Title: pH-responsive protein 1 (PHR1) in Candida albicans

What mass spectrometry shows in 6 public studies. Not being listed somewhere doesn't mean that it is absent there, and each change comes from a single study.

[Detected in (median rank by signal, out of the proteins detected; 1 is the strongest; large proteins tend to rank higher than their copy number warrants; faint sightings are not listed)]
bone marrow-derived macrophages (Mus musculus with Candida albicans)	#450 of 9300 (1 study)
cultured cells	#810 of 3600 (3 studies, 660 to 870)

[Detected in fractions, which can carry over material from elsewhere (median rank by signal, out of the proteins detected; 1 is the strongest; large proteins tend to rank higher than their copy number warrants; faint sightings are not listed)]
biofilm, extracellular vesicles	#6 of 400 (1 study)
cultured cells, mitochondria	#160 of 2000 (1 study)

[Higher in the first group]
Lee medium vs YNB minimal medium — Candida albicans SC5314 cells — 12-fold (n=4)
Spider medium vs YNB minimal medium — Candida albicans SC5314 cells — 7.1-fold (n=4)

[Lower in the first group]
gid5 deletion vs wild type — Candida albicans cells — 1.8-fold (n=3)